Mus musculus Igf2bp1 Insulin-like growth factor 2 mRNA-binding protein 1

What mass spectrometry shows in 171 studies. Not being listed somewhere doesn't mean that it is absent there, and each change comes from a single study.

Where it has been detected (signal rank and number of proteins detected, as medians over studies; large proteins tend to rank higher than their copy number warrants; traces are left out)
- anterior presomitic mesoderm: no. 120 of 7500 (1 study)
- somites: no. 120 of 7500 (1 study)
- retinal progenitor cells: no. 100 of 4700 (1 study)
- head: no. 120 of 5800 (1 study)
- posterior presomitic mesoderm: no. 130 of 7400 (1 study)
- gastruloids: no. 120 of 5000 (1 study)
- embryo head: no. 190 of 7400 (1 study)
- spermatogonia: no. 190 of 5900 (2 studies, 77 to 300)
- embryonic stem cells: no. 190 of 4900 (26 studies, middle half 130 to 260)
- CGR8 cells: no. 210 of 6000 (1 study)
- pluripotent stem cells: no. 230 of 7000 (1 study)
- neural stem cells: no. 220 of 6000 (2 studies, 180 to 270)
- neocortex: no. 220 of 5100 (1 study)
- blood progenitor cells: no. 310 of 8300 (1 study)
- tail tendon: no. 180 of 2300 (1 study)
- KP-1 cells: no. 260 of 3600 (1 study)
- fetal liver HSPCs: no. 310 of 3800 (1 study)
- KPK cells: no. 360 of 3700 (1 study)
- spermatocytes: no. 660 of 7000 (1 study)
- Pfa1 cells: no. 510 of 4100 (1 study)
- RIL-175 cells: no. 360 of 1900 (1 study)
- neural progenitor cells: no. 590 of 4600 (2 studies, 94 to 1100)
- MEF cells: no. 630 of 5100 (1 study)
- lung adenocarcinoma cells: no. 670 of 5500 (1 study)
- cortical cultures: no. 320 of 1100 (1 study)
- blastocyst: no. 620 of 4200 (5 studies, 340 to 640)
- lens: no. 560 of 3100 (2 studies, 360 to 750)
- cardiac outflow tract: no. 800 of 6200 (1 study)
- NIH-3T3 cells: no. 710 of 4600 (8 studies, middle half 610 to 850)
- pancreatic cancer cells: no. 990 of 7100 (1 study)
- small cell lung cancer cells: no. 910 of 5700 (1 study)
- hepatoma cells: no. 1100 of 8600 (1 study)
- embryonic cerebral cortex: no. 990 of 6200 (2 studies, 720 to 1300)
- mIMCD-3 cells: no. 950 of 5100 (2 studies, 790 to 1100)
- embryonic fibroblasts: no. 940 of 4800 (26 studies, middle half 760 to 1100)
- LLC cells: no. 1100 of 5500 (1 study)
- podocytes: no. 1300 of 7400 (1 study)
- lung tumor-derived cells: no. 680 of 1800 (1 study)
- iKras PDAC cells: no. 1200 of 5100 (1 study)
- Pfa1 embryonic fibroblasts: no. 720 of 1900 (1 study)
- CLU177 cells: no. 1100 of 4100 (1 study)
- B16-F10 cells: no. 1500 of 7400 (1 study)
- MH22a cells: no. 1500 of 6300 (1 study)
- fibroblasts: no. 1700 of 7900 (1 study)
- pancreatic epithelial cells: no. 1400 of 5400 (1 study)
- morula: no. 1100 of 3300 (3 studies, 1100 to 1600)
- calvarial osteoblasts: no. 1400 of 4800 (1 study)
- embryo: no. 1600 of 5400 (2 studies, 150 to 3000)
- LM3 cells: no. 1600 of 5800 (1 study)
- cortical neurons (Mus musculus with West Nile virus): no. 1500 of 4800 (1 study)
- AML12 cells: no. 1400 of 4100 (3 studies, 1300 to 1600)
- Hepa 1-6 cells: no. 1800 of 6100 (2 studies, 1600 to 2000)
- 3T3-L1 adipocytes: no. 1300 of 3000 (1 study)
- round spermatids: no. 2300 of 6100 (2 studies, 2200 to 2400)
- primary neurons: no. 2900 of 9200 (1 study)
- cortical neurons: no. 2300 of 5800 (6 studies, 720 to 3800)
- GT1-7 cells: no. 1900 of 3700 (1 study)
- pancreatic cancer organoids: no. 2300 of 5100 (1 study)
- kidney medullary cells: no. 2100 of 4200 (1 study)
- colon epithelial cells: no. 2600 of 6200 (2 studies, 1200 to 4100)
- testis: no. 3000 of 7200 (5 studies, 310 to 3800)
- pericytes: no. 2600 of 5000 (1 study)
- mini-oocytes: no. 2900 of 6000 (1 study)
- E0771 cells: no. 3200 of 6000 (1 study)
- retina: no. 3300 of 6500 (2 studies, 1800 to 4800)
- B16 cells: no. 3200 of 5600 (1 study)
- liver: no. 3500 of 6800 (3 studies, 750 to 4200)
- cancer-associated fibroblasts: no. 3500 of 5500 (1 study)
- primary myoblasts: no. 3900 of 6000 (1 study)
- glomeruli: no. 5000 of 9700 (1 study)
- CD8+ T cells: no. 4900 of 7800 (2 studies, 4500 to 5400)

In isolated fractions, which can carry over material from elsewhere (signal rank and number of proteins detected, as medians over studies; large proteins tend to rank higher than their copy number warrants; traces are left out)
- pluripotent stem cells, chromatin: no. 63 of 5600 (1 study)
- embryonic stem cells, nucleus: no. 70 of 4200 (3 studies, 47 to 220)
- embryonic stem cells, mitotic chromosomes: no. 62 of 3100 (1 study)
- neocortex, polysomes: no. 66 of 2000 (1 study)
- embryonic stem cells, cytosol: no. 88 of 3300 (1 study)
- embryonic stem cells, acid-extracted histones: no. 68 of 1200 (1 study)
- neocortex, 80S ribosomes: no. 100 of 2200 (1 study)
- iKras PDAC cells, RNA-bound proteins (OOPS interface): no. 110 of 2200 (1 study)
- stem cells, chromatin: no. 160 of 4300 (1 study)
- frontal cortex, synaptosomes: no. 140 of 3000 (1 study)
- embryonic stem cells, ribosome-associated proteins: no. 73 of 730 (1 study)
- epiblast stem cells, chromatin: no. 210 of 4000 (1 study)
- embryonic stem cells, ribosome pellet: no. 98 of 730 (1 study)
- embryonic stem cells, nuclear extract: no. 240 of 3200 (2 studies, 60 to 410)
- embryonic tissues, ribosomes: no. 110 of 570 (1 study)
- embryonic fibroblasts, chromatin gradient fraction 4: no. 240 of 1900 (1 study)
- early differentiated embryonic stem cells, chromatin: no. 360 of 4200 (1 study)
- embryonic fibroblasts, chromatin gradient fraction 5: no. 130 of 570 (1 study)
- embryonic fibroblasts, chromatin gradient fraction 2: no. 270 of 1900 (1 study)
- pancreas, soluble fraction: no. 410 of 4000 (1 study)
- embryonic stem cells, chromatin: no. 400 of 3400 (6 studies, 80 to 660)
- leptotene/zygotene spermatocytes, chromatin: no. 300 of 1700 (1 study)
- testis, 80S ribosomes: no. 290 of 1300 (1 study)
- embryonic fibroblasts, membranes: no. 620 of 3700 (1 study)

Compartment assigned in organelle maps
- 60s ribosomal subunit: E14TG2a cells
- 60S ribosome: E14TG2a cells

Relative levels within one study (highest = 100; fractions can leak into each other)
- blastocyst 100, morula 18
- blastocyst 100, morula 31, 8-cell embryo 19, late 1-cell embryo 7, down to MII oocytes 3
- fractions of neural stem cells: cytosol 100, whole 56, nucleus 35

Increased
- mouse oocytes and preimplantation embryos; 8-cell embryo vs 4-cell embryo: 2.4-fold (n=3)
- blastocysts from C57BL/6J female x PWK/PhJ male mice, cultured in vitro from 8-cell embryos vs full-grown oocytes of C57BL/6J female mice; blastocyst vs full-grown oocyte: quantified only in Blastocyst (n=2)
- mouse MH22a hepatoma cells; tirapazamine-resistant subline (kept in 5 µM tirapazamine) vs parental line: 1.3-fold (n=3)
- mouse oocytes and preimplantation embryos; morula vs 8-cell embryo: 1.6-fold (n=3)
- laser-microdissected type I fibers of soleus and tibialis anterior muscle from mice; homozygous R349P desmin knock-in vs wild type, type I fibers: 1.9-fold (n=3)

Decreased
- single pre-implantation mouse embryos; FOXO inhibitor vs none, both with L-carnitine under mTOR inhibitor for 5 days: 1.6-fold (n=5)
- chromatin purified by SPACE from 46C mouse embryonic stem cells; 2i + LIF medium vs serum + LIF medium: 1.6-fold (n=2)
- kidney of C57BL/6J mice; 4 weeks vs 1 week of age: 12-fold (n=10)
- whole lenses of postnatal day 1 C57BL/6J mice vs whole lenses of embryonic day 15.5 C57BL/6J mice; postnatal day 1 vs embryonic day 15.5, wild type: 1.4-fold (n=3)
- liver of C57BL/6J mice; 4 weeks vs 1 week of age: quantified only in 1 week (n=10)
- neocortex lysate of CD-1 mice; E15.5 vs E14: 2.1-fold (n=3)
- neocortex lysate of CD-1 mice; P0 vs E17: 1.9-fold (n=3)
- polysome fraction from neocortex of CD-1 mice; E17 vs E15.5: 1.7-fold (n=3)
- oocytes isolated from mouse ovaries; postnatal day 5 vs day 2: 4.5-fold (n=6)
- laser-capture microdissected tail tendon bundles of C57BL/6 mouse embryos; embryonic day 14.5 vs embryonic day 12.5: 2.7-fold (n=3)
- testes of adult mice; Mov10l1 conditional knockout vs littermate control: 1.6-fold (n=5)
- testis of six-week-old male C57 mice; NHWD870 (4 mg/kg, 3 weeks) vs untreated: 1.3-fold (n=3)

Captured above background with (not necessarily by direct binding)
- cerebral cortex of E18.5 mouse embryos; anti-Menin pull-down vs control IgG pull-down: 2.9-fold (n=2)
- anti-GR ChIP pull-downs from mouse embryonic fibroblasts; anti-GR pull-down vs IgG pull-down, in wild-type cells: 53-fold (n=3)
- streptavidin pull-downs of BirA*-fusion proximity labeling in mouse embryonic fibroblasts (MEFs); BirA*-Roquin-1 pull-down vs BirA* alone: 60-fold (n=4)
- nuclear extracts of mouse embryonic stem cells incubated with beads; Klf2 pull-down vs control pull-down: 2.3-fold (n=2, technical repeats)
- anti-GFP pull-downs from nuclear extracts of mouse E14 embryonic stem cells; Mta2-GFP pull-down vs untagged control pull-down: 2-fold (n=3, technical repeats)
- anti-GFP pull-downs from nuclear extracts of mouse E14 embryonic stem cells; Mta2-GFP pull-down vs untagged control pull-down, both after Mbd3 deletion: 2.1-fold (n=3, technical repeats)
- anti-FLAG pull-downs from Eif4a2-knockout mouse embryonic stem cells; FLAG-Eif4a2 isoform 1 pull-down vs empty FLAG vector: 37-fold (n=3)
- anti-FLAG pull-downs from Eif4a2-knockout mouse embryonic stem cells; FLAG-Eif4a2 PTC pull-down vs empty FLAG vector: 2.1-fold (n=3)
- control-antibody and anti-ESRRB chromatin immunoprecipitates from crosslinked mouse E14 embryonic stem cells; anti-ESRRB IP vs control antibody IP, asynchronous cells: 7.1-fold (n=3)
- co-immunoprecipitations from wild-type mouse embryonic stem cells; EED pull-down vs control IgG: quantified only in EED pull-down (n=3)
- EU-RNA click-chemistry pull-downs from mouse embryonic stem cells; EU-labelled vs no-EU control, 0 h of NANOG degradation: 2.3-fold (n=3)
- EU-RNA click-chemistry pull-downs from mouse embryonic stem cells; EU-labelled vs no-EU control, 2 h of NANOG degradation: 3.1-fold (n=3)
- EU-RNA click-chemistry pull-downs from mouse embryonic stem cells; EU-labelled vs no-EU control, 6 h of NANOG degradation: 2.4-fold (n=3)
- tag pull-downs from mouse embryonic stem cells; ADNP-3xFLAG-V5 pull-down vs untagged parental control: 2.3-fold (n=3)
- anti-KLF5 and control IgG immunoprecipitations from mouse E14 embryonic stem cells; KLF5 antibody pull-down vs IgG control: 8.5-fold (n=3)
- anti-KLF5 and control IgG immunoprecipitations from mouse trophoblast stem cells; KLF5 antibody pull-down vs IgG control: 5.1-fold (n=3)

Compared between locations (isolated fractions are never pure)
- mouse neural stem cells; nucleus vs whole cell input: 1.5-fold lower (n=4)
- mouse neural stem cells; nucleus vs cytosol: 2.7-fold lower (n=4)

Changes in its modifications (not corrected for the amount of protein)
- S181 phosphorylation (O88477): cultured primary cortical neurons from mouse embryos, transduced with lentivirus; Slk shRNA knockdown vs control lentivirus: 1.6-fold lower (n=5)
- S181 phosphorylation (O88477): mouse NMuMG mammary epithelial cells stably expressing the indicated construct; full-length Fgfr2 overexpression vs GFP: 2.2-fold lower (n=4)
- S181 phosphorylation (O88477): mouse NMuMG mammary epithelial cells stably expressing the indicated construct; Fgfr2 lacking exon 18 overexpression vs GFP: 3.2-fold lower (n=4)
- S438 phosphorylation (O88477): mouse NIH3T3 cell clones stably expressing human Erk1; day 3 vs day 1 after plating, Erk1 R84H: 3.5-fold lower (n=3)
- S438 phosphorylation (O88477): mouse NIH3T3 cell clones stably expressing human Erk1; BVD-523 vs no inhibitor, Erk1 R84S, day 3: 3.3-fold lower (n=3)